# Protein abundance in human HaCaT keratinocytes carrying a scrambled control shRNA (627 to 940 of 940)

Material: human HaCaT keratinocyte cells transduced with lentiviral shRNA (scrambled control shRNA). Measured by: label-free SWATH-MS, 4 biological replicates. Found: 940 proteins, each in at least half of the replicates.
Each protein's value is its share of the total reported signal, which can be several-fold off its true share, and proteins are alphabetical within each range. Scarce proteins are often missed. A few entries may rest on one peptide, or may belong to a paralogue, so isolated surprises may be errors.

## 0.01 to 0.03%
- ADIRF
- AIFM1
- AKR1A1
- ALDH18A1
- ALDH3A2
- ALPP
- ANXA7
- APEH
- API5
- ARHGAP1
- ARPC2
- ARPC3
- ARPC5
- ATAD3A
- ATP2A2
- ATP5PB
- ATP5PD
- BAG3
- BAX
- BOLA2
- BTF3
- BUB3
- CAPN2
- CAT
- CBX3
- CCAR2
- CD59
- CD9
- CDK1
- CHMP4B
- CHORDC1
- CNBP
- COPB1
- COX5A
- COX5B
- COX6B1
- CPOX
- CRKL
- CTPS1
- CYCS
- CYRIB
- DCTPP1
- DDX39A
- DDX46
- DECR1
- DKC1
- DNAJA2
- DNAJB1
- DNM1L
- DNM2
- DPP3
- DPYSL2
- EIF2AK2
- EIF2S2
- EIF3D
- EIF4A3
- EIF4B
- ELOB
- EMD
- EPCAM
- ESD
- ESYT1
- ETF1
- EXOSC4
- F11R
- FAM98B
- FDXR
- FLII
- FLOT1
- GART
- GCN1
- GET3
- GGCT
- GMPS
- GNB2
- GSPT1
- GTF2I
- H1-10
- H2AX
- H3C15
- HADH
- HDLBP
- HINT1
- HK1
- HRAS
- HSD17B12
- HSD17B4
- HSPBP1
- IFI16
- IPO9
- ITGA2
- ITGA6
- JPT2
- KHDRBS1
- KIF5B
- KPNA3
- KRT31
- KRT82
- KRT9
- KTN1
- LETM1
- LIMA1
- LSM5
- LUC7L2
- LYPLA1
- MCM6
- MCM7
- MKI67
- MRE11
- MTREX
- MVP
- MYO1C
- NAP1L4
- NAT10
- NAXE
- NDRG1
- NDUFAB1
- NDUFB10
- NHERF1
- NIBAN2
- NIPSNAP1
- NME1
- NMT1
- NOLC1
- NQO1
- NSFL1C
- NUDT5
- NXN
- OGDH
- OTUB1
- PCBP2
- PCK2
- PCMT1
- PDCD6IP
- PEA15
- PFDN2
- PFDN5
- PICALM
- PML
- PPIH
- PPL
- PPM1G
- PPP1CB
- PPP2CA
- PRMT1
- PRMT5
- PRPF19
- PRPSAP2
- PSMB6
- PSMC4
- PSMD12
- PSMD2
- PSMD3
- PSMD5
- PSMD7
- PSME3
- PXN
- PYCARD
- QARS1
- RAB14
- RAB21
- RALY
- RPL21
- RPL28
- RPLP1
- RPN2
- RPS23
- RRS1
- RTCB
- RTRAF
- S100A13
- S100A16
- SAR1A
- SCFD1
- SEC11A
- SEC13
- SEPTIN11
- SERPINB6
- SF3A1
- SF3B1
- SF3B2
- SFXN1
- SKP1
- SLC7A5
- SLIRP
- SMC2
- SNRPA
- SNRPC
- SNRPF
- SORD
- SPR
- SRP14
- SRSF5
- STAT1
- STMN1
- SURF4
- TARDBP
- TIMM13
- TLN1
- TMED2
- TMED7
- TNKS1BP1
- TNPO1
- TOP1
- TOP2A
- TPR
- TRA2B
- TRIP13
- TSTD1
- TWF1
- UBE2K
- UBE2L6
- UGP2
- UQCRC2
- VARS1
- VDAC3
- VPS26A
- VSNL1
- WDR1
- XRN2
- YAP1
- YBX1

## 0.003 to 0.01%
- ABCD3
- ACO2
- ACTL6A
- ADAR
- AGPS
- ALDH9A1
- AP2B1
- ATG3
- BCAP31
- BZW2
- CARS1
- CEBPZ
- CKAP4
- CLINT1
- CMPK1
- COPG1
- COPS3
- COTL1
- CPSF6
- CYFIP1
- DLAT
- DNAJA1
- DPM3
- DSG3
- EBNA1BP2
- ECPAS
- EIF1
- EIF2A
- EIF4G2
- EPPK1
- FIS1
- GFUS
- H1-2
- HDAC2
- HDHD5
- HMOX2
- IRF6
- KRT85
- LAD1
- LAP3
- LMAN1
- LPCAT2
- ME2
- MIX23
- MSH2
- MT2A
- MTAP
- MTDH
- MTPN
- NASP
- NSUN2
- NUCB1
- NUP62
- NUP93
- PCYOX1
- PFAS
- PITPNA
- PMPCB
- PPIF
- PPIL1
- PPP1R7
- PRKAR2A
- PSMB10
- PTGES2
- PUF60
- RANGAP1
- RBM25
- RO60
- RPL15
- RRBP1
- SLC16A1
- SLK
- SNAP23
- SRP54
- SRP68
- SRRT
- STRAP
- THRAP3
- TJP1
- TKFC
- TNFAIP2
- UBXN1
- USP39
- XPNPEP1

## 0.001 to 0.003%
- ALDH4A1
- DPY30
- G3BP2
- HIBCH
- MAP4
- NDUFS1
- PCNP
- RRP12